# TWF1 (Twinfilin-1), Bos taurus

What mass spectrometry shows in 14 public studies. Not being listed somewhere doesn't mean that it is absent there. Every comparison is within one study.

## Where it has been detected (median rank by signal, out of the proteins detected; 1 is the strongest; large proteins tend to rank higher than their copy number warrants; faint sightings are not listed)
- granulosa cells; #340 of 4100 (1 study)
- arcuate nucleus; #680 of 4300 (1 study)
- embryo; #470 of 1700 (1 study)
- submandibular gland; #690 of 3100 (1 study)
- 8-12 cell embryo; #520 of 1600 (1 study)
- kidney; #980 of 5200 (1 study)
- myoblasts; #940 of 4800 (1 study)
- 4-6 cell embryo; #670 of 1600 (1 study)
- MDBK cells; #1000 of 3100 (1 study)
- MDBK cells (Bos taurus with Caprine alphaherpesvirus 1); #1000 of 3100 (1 study)
- anterior pituitary; #1100 of 3800 (1 study)
- endometrial epithelial cells; #760 of 1700 (1 study)
- rumen epithelium; #1000 of 3000 (1 study)
- corpus luteum; #830 of 1700 (1 study)
- blastocyst; #990 of 2000 (1 study)
- testis; #2100 of 4400 (1 study)

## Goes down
- estrous cycle day 8-12 vs day 5-7 [corpus luteum of German Fleckvieh dairy cows]: 1.6x (n=8)

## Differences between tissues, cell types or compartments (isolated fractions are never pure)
- endometrium vs oviduct [Bos taurus decellularized extracellular matrix]: 1.9x lower (n=10)